== RASGRP1 – RAS guanyl-releasing protein 1 in Homo sapiens ==

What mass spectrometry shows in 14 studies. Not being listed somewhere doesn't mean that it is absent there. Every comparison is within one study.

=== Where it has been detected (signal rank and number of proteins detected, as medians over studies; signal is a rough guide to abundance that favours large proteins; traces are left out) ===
- CD8+ CAR-T cells: #610 of 6400 (1 study)
- decidua: #590 of 1900 (1 study)
- dentate gyrus: #3100 of 4900 (1 study)
- Jurkat cells: #4000 of 7600 (2 studies, 3700 to 4300)
- T cells: #3300 of 5100 (1 study)
- CD4+ CAR-T cells: #3300 of 5100 (1 study)
- CD4+ T cells: #4400 of 7700 (1 study)
- Huh7 cells: #5000 of 7400 (1 study)
- prefrontal cortex: #5500 of 8500 (1 study)

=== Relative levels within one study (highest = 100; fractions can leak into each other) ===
- TALL-104 cells 100, HPB-ALL cells 66, COG-LL-332h cells 48, P30-OHKUBO cells 48, down to SUP-B15 cells 9

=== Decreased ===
- STARD7 shRNA knockdown vs control shRNA [human MCF7 breast cancer cells]: quantified only in control (n=3)

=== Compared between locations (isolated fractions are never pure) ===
- 100,000 g pellet vs 10,000 g pellet [extracellular vesicles from conditioned medium of human Jurkat cells]: 2.5x higher (n=3)

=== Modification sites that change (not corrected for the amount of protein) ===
- S694 phosphorylation (O95267): 30 min anti-IgM stimulation vs unstimulated, both with DMSO solvent [human BL-2 Burkitt lymphoma cells]: 1.5x higher (n=2)
- S694 phosphorylation (O95267): 10% serum (10 min) vs untreated [human cardiac myocytes (HCM) in culture]: 4.1x higher (n=4)
- S708 phosphorylation (O95267): additional 10% serum (10 min) vs untreated [human SU-DHL-4 cells]: 47x lower (n=4)
- S711 phosphorylation (O95267): 10% serum (10 min) vs untreated [human cardiac myocytes (HCM) in culture]: 9x lower (n=4)
- S711 phosphorylation (O95267): additional 10% serum (10 min) vs untreated [human SU-DHL-4 cells]: 55x higher (n=4)
- S715 phosphorylation (O95267): 10% serum (10 min) vs untreated [human cardiac myocytes (HCM) in culture]: 5.2x lower (n=4)
- S732 phosphorylation (O95267): 30 min anti-IgM stimulation vs unstimulated, both with DMSO solvent [human BL-2 Burkitt lymphoma cells]: 2.2x higher (n=2)
- T444 phosphorylation (O95267): 10% serum (10 min) vs untreated [human cardiac myocytes (HCM) in culture]: 4.4x higher (n=4)